== Protein content of human U-937 monocytic cells at single-cell-equivalent input (SCoPE-MS) ==

U-937 is a human histiocytic lymphoma line with monocyte-like features. Cells were lysed with a minimal freeze–heat protocol (mPOP) and digested in bulk, then diluted to the material of one cell per channel and TMT-labelled. These channels were multiplexed with a 50-cell carrier of each cell type to benchmark a single-cell proteomics workflow.

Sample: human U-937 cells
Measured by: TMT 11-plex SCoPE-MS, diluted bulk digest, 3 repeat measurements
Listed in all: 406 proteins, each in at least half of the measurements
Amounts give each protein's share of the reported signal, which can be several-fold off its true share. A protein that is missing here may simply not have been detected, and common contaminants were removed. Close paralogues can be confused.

rank,symbol,protein id,protein name,share (ppm)
1,ACTG1/ACTB,P63261,"Actin, cytoplasmic 2",39000
2,HSP90AB1/HSP90AB3P,P08238,Heat shock protein HSP 90-beta,34000
3,EEF1A1P5/EEF1A1/EEF1A2,Q5VTE0,Putative elongation factor 1-alpha-like 3,29000
4,H1-2,P16403,Histone H1.2,27000
5,P4HB,P07237,Protein disulfide-isomerase,25000
6,ENO1,P06733,Alpha-enolase,24000
7,NCL,P19338,Nucleolin,22000
8,HSPD1,P10809,"60 kDa heat shock protein, mitochondrial",21000
9,MSN,P26038,Moesin,20000
10,HSPA8,P11142,Heat shock cognate 71 kDa protein,18000
11,TMSB4X,P62328,Thymosin beta-4,18000
12,PPIA,P62937,Peptidyl-prolyl cis-trans isomerase A,17000
13,TUBA1C/TUBA1A/TUBA1B/…,Q9BQE3,Tubulin alpha-1C chain,17000
14,H2BC13/H2BC1,Q99880,Histone H2B type 1-L,17000
15,H4C1,P62805,Histone H4,16000
16,PKM,P14618,Pyruvate kinase PKM,15000
17,ALDOA,P04075,Fructose-bisphosphate aldolase A,15000
18,NPM1,P06748,Nucleophosmin,13000
19,EEF2,P13639,Elongation factor 2,13000
20,PGK1,P00558,Phosphoglycerate kinase 1,13000
21,HSPE1,P61604,"10 kDa heat shock protein, mitochondrial",12000
22,GAPDH,P04406,Glyceraldehyde-3-phosphate dehydrogenase,11000
23,PRDX1,Q06830,Peroxiredoxin-1,11000
24,MDH2,P40926,"Malate dehydrogenase, mitochondrial",10000
25,HNRNPA2B1,P22626,Heterogeneous nuclear ribonucleoproteins A2/B1,10000
26,H2AX,P16104,Histone H2AX,9100
27,GPI,P06744,Glucose-6-phosphate isomerase,8500
28,CALR,P27797,Calreticulin,8100
29,CTSD,P07339,Cathepsin D,7900
30,GSTP1,P09211,Glutathione S-transferase P,7800
31,CFL1,P23528,Cofilin-1,7800
32,TUBB/TUBB2B/TUBB2A/…,P07437,Tubulin beta chain,7800
33,H1-4,P10412,Histone H1.4,7700
34,TPI1,P60174,Triosephosphate isomerase,7300
35,H1-5,P16401,Histone H1.5,6900
36,LCP1,P13796,Plastin-2,6800
37,CORO1A,P31146,Coronin-1A,6800
38,H3C15/H3-4/H3C1,Q71DI3,Histone H3.2,6600
39,RPS3A,P61247,Small ribosomal subunit protein eS1,6500
40,HNRNPC/HNRNPCL4/HNRNPCL1/…,P07910,Heterogeneous nuclear ribonucleoproteins C1/C2,6400
41,SLC25A5/SLC25A4,P05141,ADP/ATP translocase 2,6100
42,ATP5F1A,P25705,"ATP synthase F(1) complex subunit alpha, mitochondrial",6100
43,LDHB,P07195,L-lactate dehydrogenase B chain,6000
44,MYH9,P35579,Myosin-9,6000
45,HNRNPU,Q00839,Heterogeneous nuclear ribonucleoprotein U,5700
46,YWHAE,P62258,14-3-3 protein epsilon,5600
47,HMGB1/HMGB1P1/SP100,P09429,High mobility group protein B1,5600
48,HSP90B1,P14625,Endoplasmin,5400
49,HMGN2,P05204,Non-histone chromosomal protein HMG-17,5300
50,STMN1,P16949,Stathmin,5100
51,YWHAZ,P63104,14-3-3 protein zeta/delta,5100
52,UBA52/RPS27A/UBB/…,P62987,Ubiquitin-ribosomal protein eL40 fusion protein,5000
53,RPL6,Q02878,Large ribosomal subunit protein eL6,4800
54,HSPA9,P38646,"Stress-70 protein, mitochondrial",4800
55,TKT,P29401,Transketolase,4500
56,HSP90AA1,P07900,Heat shock protein HSP 90-alpha,4500
57,CCT8,P50990,T-complex protein 1 subunit theta,4500
58,PFN1,P07737,Profilin-1,4400
59,HNRNPK,P61978,Heterogeneous nuclear ribonucleoprotein K,4400
60,ARHGDIB,P52566,Rho GDP-dissociation inhibitor 2,4200
61,S100A6,P06703,Protein S100-A6,4200
62,EIF5A/EIF5A2/EIF5AL1,P63241,Eukaryotic translation initiation factor 5A-1,4000
63,YWHAG/YWHAB,P61981,14-3-3 protein gamma,4000
64,PDIA3,P30101,Protein disulfide-isomerase A3,3900
65,PTMA,P06454,Prothymosin alpha,3900
66,RPS3,P23396,Small ribosomal subunit protein uS3,3800
67,ANXA6,P08133,Annexin A6,3800
68,RPS2,P15880,Small ribosomal subunit protein uS5,3700
69,LDHA,P00338,L-lactate dehydrogenase A chain,3700
70,H1-3,P16402,Histone H1.3,3600
71,CAPG,P40121,Macrophage-capping protein,3400
72,RPS4X,P62701,"Small ribosomal subunit protein eS4, X isoform",3300
73,VIM,P08670,Vimentin,3200
74,INPP4B,O15327,Inositol polyphosphate 4-phosphatase type II,3000
75,RPS9,P46781,Small ribosomal subunit protein uS4,3000
76,HNRNPA0,Q13151,Heterogeneous nuclear ribonucleoprotein A0,3000
77,TPM4,P67936,Tropomyosin alpha-4 chain,3000
78,HSPA5,P11021,Endoplasmic reticulum chaperone BiP,2900
79,MDH1,P40925,"Malate dehydrogenase, cytoplasmic",2900
80,ATP5F1B,P06576,"ATP synthase F(1) complex subunit beta, mitochondrial",2900
81,RPL13,P26373,Large ribosomal subunit protein eL13,2800
82,RPLP0/RPLP0P6,P05388,Large ribosomal subunit protein uL10,2800
83,RPL3,P39023,Large ribosomal subunit protein uL3,2700
84,TXN,P10599,Thioredoxin,2700
85,RPL4,P36578,Large ribosomal subunit protein uL4,2600
86,UBA1,P22314,Ubiquitin-like modifier-activating enzyme 1,2600
87,S100A4,P26447,Protein S100-A4,2600
88,HSPB1,P04792,Heat shock protein beta-1,2600
89,RAN,P62826,GTP-binding nuclear protein Ran,2500
90,CALM3/CALM2/CALM1,P0DP25,Calmodulin-3,2500
91,HNRNPM,P52272,Heterogeneous nuclear ribonucleoprotein M,2500
92,GARS1,P41250,Glycine--tRNA ligase,2500
93,ANP32A,P39687,Acidic leucine-rich nuclear phosphoprotein 32 family member A,2400
94,NME2/NME2P1,P22392,Nucleoside diphosphate kinase B,2400
95,RPL12,P30050,Large ribosomal subunit protein uL11,2400
96,XRCC6,P12956,X-ray repair cross-complementing protein 6,2400
97,EEF1B2,P24534,Elongation factor 1-beta,2300
98,SFPQ,P23246,"Splicing factor, proline- and glutamine-rich",2200
99,RPL11,P62913,Large ribosomal subunit protein uL5,2200
100,HNRNPD,Q14103,Heterogeneous nuclear ribonucleoprotein D0,2200
101,EIF4A1/EIF4A2,P60842,Eukaryotic initiation factor 4A-I,2200
102,CCT2,P78371,T-complex protein 1 subunit beta,2200
103,PCBP2/PCBP3,Q15366,Poly(rC)-binding protein 2,2200
104,ATP5IF1,Q9UII2,"ATPase inhibitor, mitochondrial",2200
105,XRCC5,P13010,X-ray repair cross-complementing protein 5,2200
106,CLIC1,O00299,Chloride intracellular channel protein 1,2200
107,RPS13,P62277,Small ribosomal subunit protein uS15,2100
108,FABP5,Q01469,Fatty acid-binding protein 5,2100
109,RACK1,P63244,Small ribosomal subunit protein RACK1,2000
110,AK2,P54819,"Adenylate kinase 2, mitochondrial",2000
111,RPS11,P62280,Small ribosomal subunit protein uS17,2000
112,EEF1G,P26641,Elongation factor 1-gamma,2000
113,SYNCRIP,O60506,Heterogeneous nuclear ribonucleoprotein Q,1900
114,PA2G4,Q9UQ80,Proliferation-associated protein 2G4,1900
115,RPL28,P46779,Large ribosomal subunit protein eL28,1900
116,RPL7,P18124,Large ribosomal subunit protein uL30,1900
117,TAGLN2,P37802,Transgelin-2,1900
118,RPL23,P62829,Large ribosomal subunit protein uL14,1900
119,ACTN4,O43707,Alpha-actinin-4,1900
120,RPL21,P46778,Large ribosomal subunit protein eL21,1900
121,CCT6A,P40227,T-complex protein 1 subunit zeta,1900
122,PEBP1,P30086,Phosphatidylethanolamine-binding protein 1,1800
123,RPS7,P62081,Small ribosomal subunit protein eS7,1800
124,TUFM,P49411,"Elongation factor Tu, mitochondrial",1800
125,HMGA1,P17096,High mobility group protein HMG-I/HMG-Y,1800
126,RPS19,P39019,Small ribosomal subunit protein eS19,1800
127,RPS15A,P62244,Small ribosomal subunit protein uS8,1700
128,SET/SETSIP,Q01105,Protein SET,1700
129,RPL10A,P62906,Large ribosomal subunit protein uL1,1700
130,RPS18,P62269,Small ribosomal subunit protein uS13,1700
131,RPL26/RPL26L1,P61254,Large ribosomal subunit protein uL24,1700
132,RPL8,P62917,Large ribosomal subunit protein uL2,1600
133,LGALS1,P09382,Galectin-1,1600
134,HNRNPA1/HNRNPA1L2,P09651,Heterogeneous nuclear ribonucleoprotein A1,1500
135,CCT4,P50991,T-complex protein 1 subunit delta,1500
136,TALDO1,P37837,Transaldolase,1500
137,MIF,P14174,Macrophage migration inhibitory factor,1500
138,CCT7,Q99832,T-complex protein 1 subunit eta,1500
139,S100P,P25815,Protein S100-P,1500
140,SOD1,P00441,Superoxide dismutase [Cu-Zn],1500
141,RPL13A,P40429,Large ribosomal subunit protein uL13,1500
142,PARK7,Q99497,Parkinson disease protein 7,1500
143,RPS6,P62753,Small ribosomal subunit protein eS6,1500
144,PHGDH,O43175,D-3-phosphoglycerate dehydrogenase,1400
145,MYL6,P60660,Myosin light polypeptide 6,1400
146,RAC2/RAC1,P15153,Ras-related C3 botulinum toxin substrate 2,1400
147,TRIM28,Q13263,Transcription intermediary factor 1-beta,1400
148,CCT5,P48643,T-complex protein 1 subunit epsilon,1300
149,PRDX6,P30041,Peroxiredoxin-6,1300
150,RPS25,P62851,Small ribosomal subunit protein eS25,1300
151,CCT3,P49368,T-complex protein 1 subunit gamma,1300
152,NONO,Q15233,Non-POU domain-containing octamer-binding protein,1300
153,HNRNPAB,Q99729,Heterogeneous nuclear ribonucleoprotein A/B,1300
154,RPL37,P61927,Large ribosomal subunit protein eL37,1300
155,VCP,P55072,Transitional endoplasmic reticulum ATPase,1300
156,RNH1,P13489,Ribonuclease inhibitor,1300
157,SUB1,P53999,Activated RNA polymerase II transcriptional coactivator p15,1300
158,PRKCSH,P14314,Glucosidase 2 subunit beta,1200
159,RPL7A,P62424,Large ribosomal subunit protein eL8,1200
160,SSB,P05455,Lupus La protein,1200
161,HNRNPL,P14866,Heterogeneous nuclear ribonucleoprotein L,1200
162,CS,O75390,"Citrate synthase, mitochondrial",1200
163,GLO1,Q04760,Lactoylglutathione lyase,1200
164,WDR1,O75083,WD repeat-containing protein 1,1200
165,CAP1,Q01518,Adenylyl cyclase-associated protein 1,1100
166,PTBP1/PTBP3,P26599,Polypyrimidine tract-binding protein 1,1100
167,RPL23A,P62750,Large ribosomal subunit protein uL23,1100
168,S100A11,P31949,Protein S100-A11,1100
169,RPSA,P08865,Small ribosomal subunit protein uS2,1100
170,SH3BGRL3,Q9H299,SH3 domain-binding glutamic acid-rich-like protein 3,1100
171,IMPDH2,P12268,Inosine-5'-monophosphate dehydrogenase 2,1100
172,SERPINB2,P05120,Plasminogen activator inhibitor 2,1100
173,ACAT1,P24752,"Acetyl-CoA acetyltransferase, mitochondrial",1000
174,HNRNPA3,P51991,Heterogeneous nuclear ribonucleoprotein A3,1000
175,DBI,P07108,Acyl-CoA-binding protein,1000
176,TPM3,P06753,Tropomyosin alpha-3 chain,1000
177,TCP1,P17987,T-complex protein 1 subunit alpha,1000
178,RPL17,P18621,Large ribosomal subunit protein uL22,1000
179,SLC25A3,Q00325,Solute carrier family 25 member 3,970
180,MYL12A/MYL12B/MYL9,P19105,Myosin regulatory light chain 12A,970
181,RBBP4/RBBP7,Q09028,Histone-binding protein RBBP4,960
182,SNRPD2,P62316,Small nuclear ribonucleoprotein Sm D2,960
183,CENPE,Q02224,Centromere-associated protein E,960
184,WDR11,Q9BZH6,WD repeat-containing protein 11,950
185,RPL24,P83731,Large ribosomal subunit protein eL24,940
186,ARF1/ARF3/ARF5,P84077,ADP-ribosylation factor 1,930
187,RPS21,P63220,Small ribosomal subunit protein eS21,930
188,RPL30,P62888,Large ribosomal subunit protein eL30,920
189,PAICS,P22234,Bifunctional phosphoribosylaminoimidazole carboxylase/phosphoribosylaminoimidazole succinocarboxamide synthetase,910
190,SERBP1,Q8NC51,SERPINE1 mRNA-binding protein 1,900
191,NARS1,O43776,"Asparagine--tRNA ligase, cytoplasmic",900
192,RPS16,P62249,Small ribosomal subunit protein uS9,900
193,PABPC1/PABPC3,P11940,Polyadenylate-binding protein 1,890
194,HDGF,P51858,Hepatoma-derived growth factor,880
195,STIP1,P31948,Stress-induced-phosphoprotein 1,860
196,LMNB1,P20700,Lamin-B1,860
197,RPS14,P62263,Small ribosomal subunit protein uS11,840
198,RPL18A,Q02543,Large ribosomal subunit protein eL20,840
199,PRDX3,P30048,"Thioredoxin-dependent peroxide reductase, mitochondrial",840
200,PPIB,P23284,Peptidyl-prolyl cis-trans isomerase B,830
201,RPLP2,P05387,Large ribosomal subunit protein P2,830
202,YARS1,P54577,"Tyrosine--tRNA ligase, cytoplasmic",820
203,RPL15,P61313,Large ribosomal subunit protein eL15,800
204,TBCA,O75347,Tubulin-specific chaperone A,790
205,RPL32,P62910,Large ribosomal subunit protein eL32,780
206,RPL35,P42766,Large ribosomal subunit protein uL29,770
207,RPL34,P49207,Large ribosomal subunit protein eL34,770
208,COTL1,Q14019,Coactosin-like protein,760
209,PGD,P52209,"6-phosphogluconate dehydrogenase, decarboxylating",760
210,RBMX/RBMXL1,P38159,"RNA-binding motif protein, X chromosome",760
211,SH3BGRL,O75368,Adapter SH3BGRL,750
212,PTGES3,Q15185,Prostaglandin E synthase 3,750
213,RPL5,P46777,Large ribosomal subunit protein uL18,740
214,DDX39B,Q13838,Spliceosome RNA helicase DDX39B,730
215,RPL35A,P18077,Large ribosomal subunit protein eL33,720
216,PCNA,P12004,Proliferating cell nuclear antigen,720
217,RANBP1,P43487,Ran-specific GTPase-activating protein,720
218,RPS8,P62241,Small ribosomal subunit protein eS8,710
219,RPL31,P62899,Large ribosomal subunit protein eL31,710
220,HADHA,P40939,"Trifunctional enzyme subunit alpha, mitochondrial",700
221,RPS10/RPS10P5/PLEC,P46783,Small ribosomal subunit protein eS10,700
222,RPL27A,P46776,Large ribosomal subunit protein uL15,670
223,DDX5,P17844,Probable ATP-dependent RNA helicase DDX5,650
224,VDAC1,P21796,Non-selective voltage-gated ion channel VDAC1,650
225,VDAC2,P45880,Non-selective voltage-gated ion channel VDAC2,640
226,PHB1,P35232,Prohibitin 1,630
227,PHB2,Q99623,Prohibitin-2,630
228,MACROH2A1,O75367,Core histone macro-H2A.1,630
229,KHSRP,Q92945,Far upstream element-binding protein 2,610
230,RPS28,P62857,Small ribosomal subunit protein eS28,600
231,CANX,P27824,Calnexin,570
232,SNRPA/SNRPB2,P09012,U1 small nuclear ribonucleoprotein A,570
233,PSMA5,P28066,Proteasome subunit alpha type-5,560
234,SRSF3,P84103,Serine/arginine-rich splicing factor 3,560
235,RPL27,P61353,Large ribosomal subunit protein eL27,550
236,ANXA2/ANXA2P2,P07355,Annexin A2,550
237,GLUD1/GLUD2,P00367,"Glutamate dehydrogenase 1, mitochondrial",540
238,NASP,P49321,Nuclear autoantigenic sperm protein,540
239,RPL9,P32969,Large ribosomal subunit protein uL6,540
240,HADHB,P55084,"Trifunctional enzyme subunit beta, mitochondrial",520
241,EIF4H,Q15056,Eukaryotic translation initiation factor 4H,510
242,MCM4,P33991,DNA replication licensing factor MCM4,510
243,HMGB2,P26583,High mobility group protein B2,500
244,H1-0,P07305,Histone H1.0,490
245,FLNA,P21333,Filamin-A,480
246,RAB10/RAB13,P61026,Ras-related protein Rab-10,450
247,SND1,Q7KZF4,Staphylococcal nuclease domain-containing protein 1,450
248,RPL19,P84098,Large ribosomal subunit protein eL19,440
249,RPS24,P62847,Small ribosomal subunit protein eS24,440
250,HMGN1,P05114,Non-histone chromosomal protein HMG-14,440
251,GMFG/GMFB,O60234,Glia maturation factor gamma,440
252,FKBP1A,P62942,Peptidyl-prolyl cis-trans isomerase FKBP1A,430
253,RAB1A/RAB1B/RAB8B/…,P62820,Ras-related protein Rab-1A,430
254,RRBP1,Q9P2E9,Ribosome-binding protein 1,430
255,DLD,P09622,"Dihydrolipoyl dehydrogenase, mitochondrial",410
256,COX5B,P10606,"Cytochrome c oxidase subunit 5B, mitochondrial",410
257,IDH2,P48735,"Isocitrate dehydrogenase [NADP], mitochondrial",410
258,CDC42,P60953,Cell division control protein 42 homolog,400
259,DARS1,P14868,"Aspartate--tRNA ligase, cytoplasmic",400
260,UBE2N/UBE2NL,P61088,Ubiquitin-conjugating enzyme E2 N,390
261,NUDC,Q9Y266,Nuclear migration protein nudC,380
262,RPL22,P35268,Large ribosomal subunit protein eL22,380
263,RAP1A/RAP1B/RAP1BL,P62834,Ras-related protein Rap-1A,370
264,ARHGDIA,P52565,Rho GDP-dissociation inhibitor 1,370
265,SHMT2,P34897,"Serine hydroxymethyltransferase, mitochondrial",370
266,PDIA6,Q15084,Protein disulfide-isomerase A6,360
267,PSMA1,P25786,Proteasome subunit alpha type-1,360
268,AARS1,P49588,"Alanine--tRNA ligase, cytoplasmic",360
269,RPL29,P47914,Large ribosomal subunit protein eL29,360
270,SRSF1,Q07955,Serine/arginine-rich splicing factor 1,350
271,ATP5PD,O75947,"ATP synthase peripheral stalk subunit d, mitochondrial",340
272,RPS5,P46782,Small ribosomal subunit protein uS7,340
273,PSME1,Q06323,Proteasome activator complex subunit 1,340
274,GSTO1,P78417,Glutathione S-transferase omega-1,340
275,IDH1,O75874,Isocitrate dehydrogenase [NADP] cytoplasmic,330
276,TRA2B,P62995,Transformer-2 protein homolog beta,320
277,CBX3,Q13185,Chromobox protein homolog 3,310
278,PRDX2,P32119,Peroxiredoxin-2,300
279,SRSF6,Q13247,Serine/arginine-rich splicing factor 6,300
280,FBL,P22087,rRNA 2'-O-methyltransferase fibrillarin,300
281,CD47,Q08722,Leukocyte surface antigen CD47,300
282,PSMA3,P25788,Proteasome subunit alpha type-3,300
283,HSD17B10,Q99714,3-hydroxyacyl-CoA dehydrogenase type-2,300
284,FH,P07954,"Fumarate hydratase, mitochondrial",300
285,PSMB7,Q99436,Proteasome subunit beta type-7,290
286,CAPZB,P47756,F-actin-capping protein subunit beta,290
287,HNRNPDL,O14979,Heterogeneous nuclear ribonucleoprotein D-like,290
288,LRRC59,Q96AG4,Leucine-rich repeat-containing protein 59,280
289,ECH1,Q13011,"Delta(3,5)-Delta(2,4)-dienoyl-CoA isomerase, mitochondrial",280
290,YBX1,P67809,Y-box-binding protein 1,280
291,RCC2,Q9P258,Protein RCC2,280
292,CACYBP,Q9HB71,Calcyclin-binding protein,270
293,TAF15,Q92804,TATA-binding protein-associated factor 2N,270
294,RAB11A/RAB11B,P62491,Ras-related protein Rab-11A,270
295,HNRNPF,P52597,Heterogeneous nuclear ribonucleoprotein F,260
296,MCM3,P25205,DNA replication licensing factor MCM3,260
297,ADH5,P11766,Alcohol dehydrogenase class-3,260
298,DUT,P33316,"Deoxyuridine 5'-triphosphate nucleotidohydrolase, mitochondrial",260
299,ERH,P84090,Enhancer of rudimentary homolog,250
300,PSMA6,P60900,Proteasome subunit alpha type-6,250
301,CLTC,Q00610,Clathrin heavy chain 1,230
302,RPL36,Q9Y3U8,Large ribosomal subunit protein eL36,230
303,PPP2R1A,P30153,Serine/threonine-protein phosphatase 2A 65 kDa regulatory subunit A alpha isoform,230
304,DDOST,P39656,Dolichyl-diphosphooligosaccharide--protein glycosyltransferase 48 kDa subunit,230
305,ATIC,P31939,Bifunctional purine biosynthesis protein ATIC,220
306,NUCKS1,Q9H1E3,Nuclear ubiquitous casein and cyclin-dependent kinase substrate 1,210
307,SRSF2/SRSF8,Q01130,Serine/arginine-rich splicing factor 2,210
308,CES1,P23141,Liver carboxylesterase 1,200
309,ETFA,P13804,"Electron transfer flavoprotein subunit alpha, mitochondrial",200
310,PDCD6IP,Q8WUM4,Programmed cell death 6-interacting protein,200
311,FKBP4,Q02790,Peptidyl-prolyl cis-trans isomerase FKBP4,200
312,PSMA7,O14818,Proteasome subunit alpha type-7,190
313,ILF3,Q12906,Interleukin enhancer-binding factor 3,170
314,ELOB,Q15370,Elongin-B,170
315,GDI2,P50395,Rab GDP dissociation inhibitor beta,170
316,SUPT16H,Q9Y5B9,FACT complex subunit SPT16,170
317,CAPZA1/CAPZA2,P52907,F-actin-capping protein subunit alpha-1,160
318,SMS,P52788,Spermine synthase,160
319,EPRS1,P07814,Bifunctional glutamate/proline--tRNA ligase,160
320,PPA1,Q15181,Inorganic pyrophosphatase,160
321,LMNA,P02545,Prelamin-A/C,160
322,TCEA1,P23193,Transcription elongation factor A protein 1,160
323,ACADM,P11310,"Medium-chain specific acyl-CoA dehydrogenase, mitochondrial",150
324,EEF1D,P29692,Elongation factor 1-delta,150
325,ST13/ST13P5/ST13P4,P50502,Hsc70-interacting protein,140
326,VAT1,Q99536,Synaptic vesicle membrane protein VAT-1 homolog,140
327,PARP1,P09874,Poly [ADP-ribose] polymerase 1,130
328,VAPA,Q9P0L0,Vesicle-associated membrane protein-associated protein A,120
329,MCM7,P33993,DNA replication licensing factor MCM7,120
330,ELAVL1,Q15717,ELAV-like protein 1,120
331,NUDT21,O43809,Cleavage and polyadenylation specificity factor subunit 5,120
332,MCM6,Q14566,DNA replication licensing factor MCM6,120
333,PRPF19,Q9UMS4,Pre-mRNA-processing factor 19,120
334,PSMA4,P25789,Proteasome subunit alpha type-4,120
335,RAB7A,P51149,Ras-related protein Rab-7a,110
336,PCMT1,P22061,Protein-L-isoaspartate(D-aspartate) O-methyltransferase,110
337,PDIA4,P13667,Protein disulfide-isomerase A4,110
338,PTPRC,P08575,Receptor-type tyrosine-protein phosphatase C,110
339,PRPS1/PRPS2,P60891,Ribose-phosphate pyrophosphokinase 1,110
340,FKBP5,Q13451,Peptidyl-prolyl cis-trans isomerase FKBP5,100
341,PDHB,P11177,"Pyruvate dehydrogenase E1 component subunit beta, mitochondrial",100
342,AHCY,P23526,Adenosylhomocysteinase,99
343,HYOU1,Q9Y4L1,Hypoxia up-regulated protein 1,98
344,MTHFD1,P11586,"C-1-tetrahydrofolate synthase, cytoplasmic",97
345,HNRNPR,O43390,Heterogeneous nuclear ribonucleoprotein R,95
346,NACA,Q13765,Nascent polypeptide-associated complex subunit alpha,90
347,RPS20,P60866,Small ribosomal subunit protein uS10,89
348,APRT,P07741,Adenine phosphoribosyltransferase,87
349,CHCHD3,Q9NX63,MICOS complex subunit MIC19,86
350,ANXA5,P08758,Annexin A5,84
351,CYCS,P99999,Cytochrome c,83
352,NHERF1,O14745,Na(+)/H(+) exchange regulatory cofactor NHE-RF1,82
353,GANAB,Q14697,Neutral alpha-glucosidase AB,77
354,EIF3B,P55884,Eukaryotic translation initiation factor 3 subunit B,73
355,U2AF2,P26368,Splicing factor U2AF 65 kDa subunit,71
356,ARPC4,P59998,Actin-related protein 2/3 complex subunit 4,70
357,LONP1,P36776,"Lon protease homolog, mitochondrial",70
358,HNRNPH1/HNRNPH2,P31943,Heterogeneous nuclear ribonucleoprotein H,68
359,SRM,P19623,Spermidine synthase,68
360,TMPO,P42167,"Lamina-associated polypeptide 2, isoforms beta/gamma",65
361,TMSB10,P63313,Thymosin beta-10,64
362,DHX9,Q08211,ATP-dependent RNA helicase A,63
363,CLTA,P09496,Clathrin light chain A,63
364,RUVBL1,Q9Y265,RuvB-like 1,61
365,ACLY,P53396,ATP-citrate synthase,61
366,PRKDC,P78527,DNA-dependent protein kinase catalytic subunit,61
367,KHDRBS2/KHDRBS1/KHDRBS3,Q5VWX1,"KH domain-containing, RNA-binding, signal transduction-associated protein 2",60
368,UBE2V1/UBE2V2,Q13404,Ubiquitin-conjugating enzyme E2 variant 1,57
369,CPSF6,Q16630,Cleavage and polyadenylation specificity factor subunit 6,55
370,ATP5F1C,P36542,"ATP synthase F(1) complex subunit gamma, mitochondrial",47
371,RALY,Q9UKM9,RNA-binding protein Raly,47
372,EZR,P15311,Ezrin,47
373,ANXA1,P04083,Annexin A1,46
374,RUVBL2,Q9Y230,RuvB-like 2,45
375,UBE2L3/UBE2L5,P68036,Ubiquitin-conjugating enzyme E2 L3,45
376,IMMT,Q16891,MICOS complex subunit MIC60,44
377,SRP9,P49458,Signal recognition particle 9 kDa protein,44
378,HP1BP3,Q5SSJ5,Heterochromatin protein 1-binding protein 3,42
379,ATP5F1D,P30049,"ATP synthase F(1) complex subunit delta, mitochondrial",40
380,FERMT3,Q86UX7,Fermitin family homolog 3,38
381,SLC25A6,P12236,ADP/ATP translocase 3,38
382,ANP32B,Q92688,Acidic leucine-rich nuclear phosphoprotein 32 family member B,34
383,PDHA1,P08559,"Pyruvate dehydrogenase E1 component subunit alpha, somatic form, mitochondrial",34
384,SAFB2/SAFB,Q14151,Scaffold attachment factor B2,33
385,PLIN3,O60664,Perilipin-3,27
386,APMAP,Q9HDC9,Adipocyte plasma membrane-associated protein,26
387,SF3B2,Q13435,Splicing factor 3B subunit 2,23
388,SERPINB1,P30740,Leukocyte elastase inhibitor,23
389,KPNB1,Q14974,Importin subunit beta-1,21
390,CDC37,Q16543,Hsp90 co-chaperone Cdc37,21
391,RPN1,P04843,Dolichyl-diphosphooligosaccharide--protein glycosyltransferase subunit 1,20
392,GNG5,P63218,Guanine nucleotide-binding protein G(I)/G(S)/G(O) subunit gamma-5,19
393,CNDP2,Q96KP4,Cytosolic non-specific dipeptidase,19
394,BOLA2,Q9H3K6,BolA-like protein 2,18
395,SNU13,P55769,NHP2-like protein 1,17
396,ANP32E,Q9BTT0,Acidic leucine-rich nuclear phosphoprotein 32 family member E,16
397,NSFL1C,Q9UNZ2,NSFL1 cofactor p47,13
398,DNAJC8,O75937,DnaJ homolog subfamily C member 8,12
399,GART,P22102,Trifunctional purine biosynthetic protein adenosine-3,9.4
400,ANXA11,P50995,Annexin A11,9.2
401,ACTR2,P61160,Actin-related protein 2,8.6
402,EIF4A3,P38919,Eukaryotic initiation factor 4A-III,5.5
403,GLRX3,O76003,Glutaredoxin-3,5.5
404,TBCB,Q99426,Tubulin-folding cofactor B,4.3
405,RPA2,P15927,Replication protein A 32 kDa subunit,2.3
406,U2AF1/XYLT1,Q01081,Splicing factor U2AF 35 kDa subunit,1.9

Protein disulfide-isomerase (P4HB) ranks among the most abundant proteins, and cathepsin D and glutathione S-transferase P sit close to the top. This fits a secretory, lysosome-rich myeloid cell. The values come from one-cell portions of a pooled digest rather than from separately isolated cells.